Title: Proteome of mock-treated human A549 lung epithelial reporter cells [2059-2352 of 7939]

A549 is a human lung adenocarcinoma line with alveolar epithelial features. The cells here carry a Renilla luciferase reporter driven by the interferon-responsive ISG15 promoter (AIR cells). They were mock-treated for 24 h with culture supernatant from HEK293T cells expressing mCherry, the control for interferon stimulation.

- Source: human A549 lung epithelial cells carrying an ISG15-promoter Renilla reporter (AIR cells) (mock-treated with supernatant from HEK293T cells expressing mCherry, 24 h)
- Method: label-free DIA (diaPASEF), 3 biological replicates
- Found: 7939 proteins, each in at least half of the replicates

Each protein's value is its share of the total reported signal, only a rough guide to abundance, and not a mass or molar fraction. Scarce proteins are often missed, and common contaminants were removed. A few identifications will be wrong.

- NCAPD2; 100 ppm
- ARL8B; 100 ppm
- PTTG1IP; 100 ppm
- MEAK7; 100 ppm
- SLC2A14; 100 ppm
- EHD4; 99 ppm
- EXD2; 99 ppm
- RHBDD2; 99 ppm
- SLC1A5; 99 ppm
- CSTF1; 99 ppm
- COPE; 99 ppm
- PAXX; 99 ppm
- MPRIP; 99 ppm
- TNS3; 99 ppm
- SUPT6H; 99 ppm
- SPATS2; 99 ppm
- PALS2; 99 ppm
- GOLPH3L; 99 ppm
- ATXN2L; 99 ppm
- MFF; 99 ppm
- UNC45A; 99 ppm
- DNAJC2; 99 ppm
- TIAL1; 99 ppm
- PARN; 99 ppm
- ADSL; 99 ppm
- CDC5L; 99 ppm
- RP2; 99 ppm
- PLOD2; 99 ppm
- PPP2R5E; 98 ppm
- Y-FGCZCont00113; 98 ppm
- NCAPG; 98 ppm
- PPP6C; 98 ppm
- PIGS; 98 ppm
- KPNA6; 98 ppm
- NAA10; 98 ppm
- LSM2; 98 ppm
- ZBTB8OS; 98 ppm
- TACC2; 98 ppm
- RPP30; 98 ppm
- RBM25; 98 ppm
- ARAF; 98 ppm
- FBXL18; 98 ppm
- NDUFB5; 98 ppm
- MARCKS; 98 ppm
- VRK1; 98 ppm
- CDK6; 98 ppm
- MLLT11; 98 ppm
- POGLUT1; 98 ppm
- STK38; 98 ppm
- PLS1; 98 ppm
- ASAH1; 97 ppm
- SH3BGRL3; 97 ppm
- UBE2R2; 97 ppm
- CPSF1; 97 ppm
- DNAJB4; 97 ppm
- ARL8A; 97 ppm
- RBBP9; 97 ppm
- P3H1; 97 ppm
- HOOK3; 97 ppm
- SRXN1; 97 ppm
- CYFIP1; 97 ppm
- SEC23B; 97 ppm
- FERMT2; 97 ppm
- NUP107; 97 ppm
- FKBP15; 97 ppm
- CHD4; 97 ppm
- POLR1E; 97 ppm
- PLOD1; 97 ppm
- H3-7; 97 ppm
- DNAJB6; 97 ppm
- WDR48; 97 ppm
- VAMP2; 97 ppm
- MRPL47; 97 ppm
- CPSF3; 97 ppm
- STARD7; 97 ppm
- MBP; 97 ppm
- THEM6; 96 ppm
- PREP; 96 ppm
- GAPVD1; 96 ppm
- PNO1; 96 ppm
- ATAD3A; 96 ppm
- AP2M1; 96 ppm
- SEPTIN9; 96 ppm
- SREK1; 96 ppm
- RANBP3; 96 ppm
- NBN; 96 ppm
- COMMD4; 96 ppm
- UEVLD; 96 ppm
- CMC2; 96 ppm
- SYF2; 96 ppm
- PKN2; 96 ppm
- MYG1; 96 ppm
- PTGS2; 96 ppm
- FAM91A1; 96 ppm
- FEZ2; 96 ppm
- PRC1; 96 ppm
- DKC1; 96 ppm
- OPA1; 96 ppm
- ZNF622; 96 ppm
- GOLPH3; 96 ppm
- VPS35; 95 ppm
- MYEF2; 95 ppm
- SLC4A7; 95 ppm
- SSR1; 95 ppm
- HMG20A; 95 ppm
- CDIPT; 95 ppm
- MIX23; 95 ppm
- ARPP19; 95 ppm
- PRKRA; 95 ppm
- ITGA2; 95 ppm
- ATP6AP1; 95 ppm
- RPS6KA1; 95 ppm
- SERINC1; 95 ppm
- NAA30; 95 ppm
- SLC25A4; 95 ppm
- SKIC8; 95 ppm
- LSM8; 95 ppm
- HFE; 95 ppm
- SLC22A5; 95 ppm
- PAK2; 95 ppm
- TIMM44; 95 ppm
- DUS2; 95 ppm
- BOP1; 95 ppm
- SMC1A; 95 ppm
- MTHFD1L; 94 ppm
- HPF1; 94 ppm
- COX15; 94 ppm
- SUN2; 94 ppm
- NOMO1; 94 ppm
- TMSB4X; 94 ppm
- NAA25; 94 ppm
- AK6; 94 ppm
- GPX2; 94 ppm
- DDX23; 94 ppm
- ECE1; 94 ppm
- NDUFAF2; 94 ppm
- IRF3; 94 ppm
- TMBIM6; 94 ppm
- DNAJC8; 94 ppm
- HK1; 94 ppm
- TATDN1; 94 ppm
- KLHDC10; 94 ppm
- MRPL45; 94 ppm
- RNASEH2A; 94 ppm
- CDC27; 94 ppm
- MRPL33; 94 ppm
- RFLNB; 94 ppm
- ARF1; 94 ppm
- VPS37C; 94 ppm
- RRP1B; 94 ppm
- PCYT2; 94 ppm
- CCDC93; 94 ppm
- EIF3G; 94 ppm
- SAMD1; 93 ppm
- MMUT; 93 ppm
- XPNPEP1; 93 ppm
- GFM2; 93 ppm
- RNF7; 93 ppm
- MSI2; 93 ppm
- UTP18; 93 ppm
- NDUFC2; 93 ppm
- RIC8A; 93 ppm
- MAT2B; 93 ppm
- RELA; 93 ppm
- ACOX3; 93 ppm
- RAB31; 93 ppm
- CXADR; 93 ppm
- UBAP2L; 93 ppm
- NQO2; 93 ppm
- SH3GL1; 93 ppm
- STRIP1; 93 ppm
- STX10; 93 ppm
- GRB2; 93 ppm
- FLII; 93 ppm
- FAM162A; 93 ppm
- L2HGDH; 93 ppm
- PIGT; 93 ppm
- ACO2; 92 ppm
- LDAH; 92 ppm
- PPP2R5D; 92 ppm
- DENR; 92 ppm
- TYW5; 92 ppm
- RAB27B; 92 ppm
- GOLGA7; 92 ppm
- TESC; 92 ppm
- ATG4B; 92 ppm
- VAMP8; 92 ppm
- MRPL37; 92 ppm
- ACTL6A; 92 ppm
- TMEM230; 92 ppm
- EGFR; 92 ppm
- SETD3; 92 ppm
- LRCH1; 92 ppm
- NUDT16; 92 ppm
- Y-FGCZCont00359; 92 ppm
- BAG6; 92 ppm
- EXOC1; 92 ppm
- ARSA; 92 ppm
- EPN1; 92 ppm
- GNAQ; 92 ppm
- NHLRC2; 91 ppm
- TRIM33; 91 ppm
- HYCC1; 91 ppm
- WDR12; 91 ppm
- RIOX2; 91 ppm
- PFKFB3; 91 ppm
- CRTAP; 91 ppm
- GNAI3; 91 ppm
- NSUN2; 91 ppm
- ZNF706; 91 ppm
- ADD2; 91 ppm
- ABCC2; 91 ppm
- MLLT1; 91 ppm
- TARS2; 91 ppm
- GPRC5B; 91 ppm
- PON3; 91 ppm
- GSK3A; 91 ppm
- SH3GLB1; 91 ppm
- TOP2B; 91 ppm
- SPCS3; 91 ppm
- ERCC6L; 91 ppm
- TMEM106B; 91 ppm
- NUDT4; 91 ppm
- SEC16A; 91 ppm
- ZFP91; 91 ppm
- OCIAD2; 91 ppm
- MRPL14; 90 ppm
- KRR1; 90 ppm
- MICU2; 90 ppm
- SKIC2; 90 ppm
- TPRN; 90 ppm
- IDH3G; 90 ppm
- AP3S1; 90 ppm
- RPUSD3; 90 ppm
- COMMD2; 90 ppm
- NAPA; 90 ppm
- CCDC22; 90 ppm
- C2orf72; 90 ppm
- MRPS34; 90 ppm
- ECPAS; 90 ppm
- QRSL1; 90 ppm
- PLAA; 90 ppm
- STRN3; 90 ppm
- MAPK3; 90 ppm
- HDAC6; 90 ppm
- SYPL1; 90 ppm
- RAP1GAP; 90 ppm
- VPS4A; 90 ppm
- ADD1; 90 ppm
- PALLD; 90 ppm
- PRKAR2A; 89 ppm
- POLD1; 89 ppm
- CTU2; 89 ppm
- PRPF8; 89 ppm
- MRPS26; 89 ppm
- NADK; 89 ppm
- CSTF3; 89 ppm
- DDX50; 89 ppm
- CPSF2; 89 ppm
- STX12; 89 ppm
- PUM1; 89 ppm
- SIRT2; 89 ppm
- ADAM10; 89 ppm
- CISD1; 89 ppm
- SYT13; 89 ppm
- FXR2; 89 ppm
- DNAJC19; 89 ppm
- AIP; 89 ppm
- PITPNA; 89 ppm
- HP1BP3; 89 ppm
- DCTN3; 89 ppm
- CLU; 89 ppm
- NDUFA2; 89 ppm
- ARSL; 89 ppm
- GNL3L; 89 ppm
- PELO; 89 ppm
- SLC4A2; 89 ppm
- TBK1; 89 ppm
- KIF4A; 89 ppm
- MIGA2; 89 ppm
- NAT1; 89 ppm
- ROMO1; 89 ppm
- ABCB10; 88 ppm
- EIF3J; 88 ppm
- CBR3; 88 ppm
- MLPH; 88 ppm
- FGF2; 88 ppm
- LPCAT3; 88 ppm
- GLS; 88 ppm
- PTRH1; 88 ppm
- SCRN1; 88 ppm
- EPB41L1; 88 ppm
- ZNF326; 88 ppm
- NOP10; 88 ppm